# Muc13 – Mucin-13 in Rattus norvegicus

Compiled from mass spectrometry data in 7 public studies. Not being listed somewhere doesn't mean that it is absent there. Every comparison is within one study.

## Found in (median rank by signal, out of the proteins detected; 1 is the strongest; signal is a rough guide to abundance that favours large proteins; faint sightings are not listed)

  INS-1 cells; rank 360 of 5000 (1 study)
  INS-1 832/13 cells; rank 700 of 3200 (1 study)
  intestinal fluid; rank 280 of 480 (1 study)
  INS-1E cells; rank 2200 of 6300 (2 studies, 1600 to 2800)
  heart primordium; rank 4900 of 7200 (1 study)

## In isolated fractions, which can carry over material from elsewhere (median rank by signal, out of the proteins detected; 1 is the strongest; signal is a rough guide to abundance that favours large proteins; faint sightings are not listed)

  INS-1E cells, membranes; rank 2100 of 9300 (1 study)

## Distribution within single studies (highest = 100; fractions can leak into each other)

  fractions of INS-1E cells: membranes 100, whole 77, nucleus 59, cytoplasm 8

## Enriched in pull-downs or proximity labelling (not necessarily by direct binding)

  UV crosslinking vs no UV, after pacSph labelling, in streptavidin pull-downs of pacSph-labelled sphingolipid-protein complexes from Sgpl1-knockout rat Ins1E cells: 4.7-fold (n=4, technical repeats)

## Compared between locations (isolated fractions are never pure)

  cytoplasm vs total lysate, in Rattus norvegicus INS-1E cells: 12-fold lower (n=3)